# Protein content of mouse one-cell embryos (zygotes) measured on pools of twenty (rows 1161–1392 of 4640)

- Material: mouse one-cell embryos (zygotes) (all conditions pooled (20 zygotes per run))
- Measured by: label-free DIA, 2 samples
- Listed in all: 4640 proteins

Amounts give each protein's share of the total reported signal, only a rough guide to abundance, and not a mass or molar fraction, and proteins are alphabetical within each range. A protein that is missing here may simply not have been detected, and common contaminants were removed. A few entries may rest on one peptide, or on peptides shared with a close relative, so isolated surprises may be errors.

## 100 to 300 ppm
gene,description
Abcb7,"Iron-sulfur clusters transporter ABCB7, mitochondrial"
Abce1,ATP-binding cassette sub-family E member 1
Accsl,Probable inactive 1-aminocyclopropane-1-carboxylate synthase-like protein 2
Adrm1,Proteasomal ubiquitin receptor ADRM1
Ahcyl1,S-adenosylhomocysteine hydrolase-like protein 1
Atp5if1,"ATPase inhibitor, mitochondrial"
Bpnt1,"3'(2'),5'-bisphosphate nucleotidase 1"
Cbx2,Chromobox protein homolog 2
Ccnb1,G2/mitotic-specific cyclin-B1
Ccz1,Vacuolar fusion protein CCZ1 homolog
Ckm,Creatine kinase M-type
Clta,Clathrin light chain A
Cnot6l,CCR4-NOT transcription complex subunit 6-like
Cobll1,Cordon-bleu protein-like 1
Col4a2,Collagen alpha-2(IV) chain
Cops8,COP9 signalosome complex subunit 8
Dclk1,Serine/threonine-protein kinase DCLK1
Dcun1d5,DCN1-like protein 5
Ddx17,Probable ATP-dependent RNA helicase DDX17
Dhx9,ATP-dependent RNA helicase A
Dlgap5,Disks large-associated protein 5
Eif3h,Eukaryotic translation initiation factor 3 subunit H
Farsa,Phenylalanine--tRNA ligase alpha subunit
Galk1,Galactokinase
Gcat,"2-amino-3-ketobutyrate coenzyme A ligase, mitochondrial"
Gclm,Glutamate--cysteine ligase regulatory subunit
Gemin5,Gem-associated protein 5
Gna11,Guanine nucleotide-binding protein subunit alpha-11
Golga2,Golgin subfamily A member 2
Hid1,Protein HID1
Hmces,Abasic site processing protein HMCES
Hmgb1,High mobility group protein B1
Hnrnpf,Heterogeneous nuclear ribonucleoprotein F
Iah1,Isoamyl acetate-hydrolyzing esterase 1 homolog
Lars2,"Probable leucine--tRNA ligase, mitochondrial"
Lrrc40,Leucine-rich repeat-containing protein 40
Lrrc59,Leucine-rich repeat-containing protein 59
Lsm1,U6 snRNA-associated Sm-like protein LSm1
Mat2a,S-adenosylmethionine synthase isoform type-2
Mia2,Melanoma inhibitory activity protein 2
Mindy3,Ubiquitin carboxyl-terminal hydrolase MINDY-3
Mtor,Serine/threonine-protein kinase mTOR
Myo1c,Unconventional myosin-Ic
Naca,"Nascent polypeptide-associated complex subunit alpha, muscle-specific form"
Nans,N-acetylneuraminate-9-phosphate synthase
Nat14,Probable N-acetyltransferase 14
Necap2,Adaptin ear-binding coat-associated protein 2
Nhlrc2,NHL repeat-containing protein 2
Nlrp9c,"NACHT, LRR and PYD domains-containing protein 9C"
Nono,Non-POU domain-containing octamer-binding protein
Nras,GTPase NRas
Nup133,Nuclear pore complex protein Nup133
Pdia5,Protein disulfide-isomerase A5
Pgk2,Phosphoglycerate kinase 2
Pnpt1,"Polyribonucleotide nucleotidyltransferase 1, mitochondrial"
Ppih,Peptidyl-prolyl cis-trans isomerase H
Ppme1,Protein phosphatase methylesterase 1
Ppp6r1,Serine/threonine-protein phosphatase 6 regulatory subunit 1
Psma2,Proteasome subunit alpha type-2
Psmb1,Proteasome subunit beta type-1
Psmd12,26S proteasome non-ATPase regulatory subunit 12
Psmd8,26S proteasome non-ATPase regulatory subunit 8
Ptges3,Prostaglandin E synthase 3
Rbmxl1,"RNA binding motif protein, X-linked-like-1"
Rnf170,E3 ubiquitin-protein ligase RNF170
Rnf185,E3 ubiquitin-protein ligase RNF185
Rpa2,Replication protein A 32 kDa subunit
Rpl35a,Large ribosomal subunit protein eL33
Rps20,Small ribosomal subunit protein uS10
Rps6ka3,Ribosomal protein S6 kinase alpha-3
Scamp5,Secretory carrier-associated membrane protein 5
Scfd2,Sec1 family domain-containing protein 2
Sin3a,Paired amphipathic helix protein Sin3a
Spr,Sepiapterin reductase
Strap,Serine-threonine kinase receptor-associated protein
Stt3a,Dolichyl-diphosphooligosaccharide--protein glycosyltransferase subunit STT3A
Syt5,Synaptotagmin-5
Tcea1,Transcription elongation factor A protein 1
Tcl1b4,Protein TCL1B4
Tecr,Very-long-chain enoyl-CoA reductase
Tfb1m,"Dimethyladenosine transferase 1, mitochondrial"
Tmem11,"Transmembrane protein 11, mitochondrial"
Tmem135,Transmembrane protein 135
Ube2o,(E3-independent) E2 ubiquitin-conjugating enzyme UBE2O
Ugp2,UTP--glucose-1-phosphate uridylyltransferase
Usp46,Ubiquitin carboxyl-terminal hydrolase 46
Vdac1,Non-selective voltage-gated ion channel VDAC1
Wasl,Actin nucleation-promoting factor WASL
Wipi2,WD repeat domain phosphoinositide-interacting protein 2

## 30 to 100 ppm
symbol,protein
Acad10,Acyl-CoA dehydrogenase family member 10
Afap1l2,Actin filament-associated protein 1-like 2
Amacr,Alpha-methylacyl-CoA racemase
Ankfy1,Rabankyrin-5
Ap2a1,AP-2 complex subunit alpha-1
Arl3,ADP-ribosylation factor-like protein 3
Atg2a,Autophagy-related protein 2 homolog A
Atp6v0a1,V-type proton ATPase 116 kDa subunit a 1
Atp6v1d,V-type proton ATPase subunit D
Blmh,Bleomycin hydrolase
Bola2,BolA-like protein 2
Bsg,Basigin
Bspry,B box and SPRY domain-containing protein
Btf3l4,Transcription factor BTF3 homolog 4
C2cd5,C2 domain-containing protein 5
Cab39l,Calcium-binding protein 39-like
Capza2,F-actin-capping protein subunit alpha-2
Cd164l2,CD164 sialomucin-like 2 protein
Cdc37,Hsp90 co-chaperone Cdc37
Celf1,CUGBP Elav-like family member 1
Cenpe,Centromere-associated protein E
Cep55,Centrosomal protein of 55 kDa
Cers6,Ceramide synthase 6
Clu,Clusterin
Cnn3,Calponin-3
Copz1,Coatomer subunit zeta-1
Csnk2b,Casein kinase II subunit beta
Czib,CXXC motif containing zinc binding protein
D7Ertd443e,(E2-independent) E3 ubiquitin-conjugating enzyme FATS
Dhrs1,Dehydrogenase/reductase SDR family member 1
Dicer1,Endoribonuclease Dicer
Dnajb11,DnaJ homolog subfamily B member 11
Dpp3,Dipeptidyl peptidase 3
Dppa3,Developmental pluripotency-associated protein 3
Dynll2,"Dynein light chain 2, cytoplasmic"
Echdc1,Ethylmalonyl-CoA decarboxylase
Eefsec,Selenocysteine-specific elongation factor
Eftud2,116 kDa U5 small nuclear ribonucleoprotein component
Eif2ak4,eIF-2-alpha kinase GCN2
Eif3d,Eukaryotic translation initiation factor 3 subunit D
Eif3i,Eukaryotic translation initiation factor 3 subunit I
Eif4h,Eukaryotic translation initiation factor 4H
Elavl2,ELAV-like protein 2
Ermp1,Endoplasmic reticulum metallopeptidase 1
Etfa,"Electron transfer flavoprotein subunit alpha, mitochondrial"
Faf1,FAS-associated factor 1
Fam3c,Protein FAM3C
Fbxo38,F-box only protein 38
Fetub,Fetuin-B
Gak,Cyclin-G-associated kinase
H1.8,Histone H1.8
Hikeshi,Protein Hikeshi
Hint1,Adenosine 5'-monophosphoramidase HINT1
Hip1r,Huntingtin-interacting protein 1-related protein
Hnrnpl,Heterogeneous nuclear ribonucleoprotein L
Hnrnpul2,Heterogeneous nuclear ribonucleoprotein U-like protein 2
Hsd17b12,Very-long-chain 3-oxoacyl-CoA reductase
Hsdl2,Hydroxysteroid dehydrogenase-like protein 2
Inpp5f,Phosphatidylinositide phosphatase SAC2
Isca1,"Iron-sulfur cluster assembly 1 homolog, mitochondrial"
Ist1,IST1 homolog
Katnal1,Katanin p60 ATPase-containing subunit A-like 1
Kdm1b,Lysine-specific histone demethylase 1B
Lancl2,LanC-like protein 2
Lyz1,Lysozyme C-1
Macf1,"Microtubule-actin cross-linking factor 1, isoforms 1/2/3/4"
Magoh,Protein mago nashi homolog
Map1lc3a,Microtubule-associated protein 1 light chain 3 alpha
Mcm4,DNA replication licensing factor MCM4
Metap2,Methionine aminopeptidase 2
Micos13,MICOS complex subunit MIC13
Mindy1,Ubiquitin carboxyl-terminal hydrolase MINDY-1
Mob4,MOB-like protein phocein
Mocs3,Adenylyltransferase and sulfurtransferase MOCS3
Mospd1,Motile sperm domain-containing protein 1
Mpc2,Mitochondrial pyruvate carrier 2
Mpst,3-mercaptopyruvate sulfurtransferase
Msh6,DNA mismatch repair protein Msh6
Naa16,"N-alpha-acetyltransferase 16, NatA auxiliary subunit"
Naa50,N-alpha-acetyltransferase 50
Nck1,SH2/SH3 adapter protein Nck1
Nckap1,Nck-associated protein 1
Ndufa10,"NADH dehydrogenase [ubiquinone] 1 alpha subcomplex subunit 10, mitochondrial"
Nploc4,Nuclear protein localization protein 4 homolog
Oog2,Oogenesin-2
Oosp1,Oocyte-secreted protein 1
Pak1,Serine/threonine-protein kinase PAK 1
Patj,InaD-like protein
Pex5,Peroxisomal targeting signal 1 receptor
Pgam2,Phosphoglycerate mutase 2
Phgdh,D-3-phosphoglycerate dehydrogenase
Pi4k2a,Phosphatidylinositol 4-kinase type 2-alpha
Pmpca,Mitochondrial-processing peptidase subunit alpha
Prkar1a,cAMP-dependent protein kinase type I-alpha regulatory subunit
Prpf6,Pre-mRNA-processing factor 6
Psmd4,26S proteasome non-ATPase regulatory subunit 4
Psmd7,26S proteasome non-ATPase regulatory subunit 7
Ptgis,Prostacyclin synthase
Rab9a,Ras-related protein Rab-9A
Rabl3,Rab-like protein 3
Ranbp1,Ran-specific GTPase-activating protein
Rangap1,Ran GTPase-activating protein 1
Rars2,"Probable arginine--tRNA ligase, mitochondrial"
Rfc4,Replication factor C subunit 4
Rictor,Rapamycin-insensitive companion of mTOR
Rnf17,RING finger protein 17
Rnmt,mRNA cap guanine-N(7) methyltransferase
Rpl23,Large ribosomal subunit protein uL14
Rpl32,Large ribosomal subunit protein eL32
Rpl36a,Large ribosomal subunit protein eL42
Rpl9,Large ribosomal subunit protein uL6
Rps27,Small ribosomal subunit protein eS27
Rrm1,Ribonucleoside-diphosphate reductase large subunit
Rsc1a1,Regulatory solute carrier protein family 1 member 1
Selenoo,"Protein adenylyltransferase SelO, mitochondrial"
Septin7,Septin-7
Sh3glb2,Endophilin-B2
Sh3kbp1,SH3 domain-containing kinase-binding protein 1
Shmt2,"Serine hydroxymethyltransferase, mitochondrial"
Smarca4,SWI/SNF-related matrix-associated actin-dependent regulator of chromatin subfamily A member 4
Spast,Spastin
Stx5,Syntaxin-5
Stxbp2,Syntaxin-binding protein 2
Sumo1,Small ubiquitin-related modifier 1
Syngr3,Synaptogyrin-3
Syvn1,E3 ubiquitin-protein ligase synoviolin
Tbca,Tubulin-specific chaperone A
Tcl1b5,Protein TCL1B5
Tex2,Testis-expressed protein 2
Thnsl1,Threonine synthase-like 1
Tm7sf3,Transmembrane 7 superfamily member 3
Tom1l2,TOM1-like protein 2
Tpd52,Tumor protein D52
Txndc12,Thioredoxin domain-containing protein 12
U2surp,U2 snRNP-associated SURP motif-containing protein
Ube2n,Ubiquitin-conjugating enzyme E2 N
Uchl5,Ubiquitin carboxyl-terminal hydrolase isozyme L5
Wbp2,WW domain-binding protein 2
Wdr37,WD repeat-containing protein 37
Wdr48,WD repeat-containing protein 48
Wtap,Pre-mRNA-splicing regulator WTAP
Wwc2,Protein WWC2
Zbtb8os,Protein archease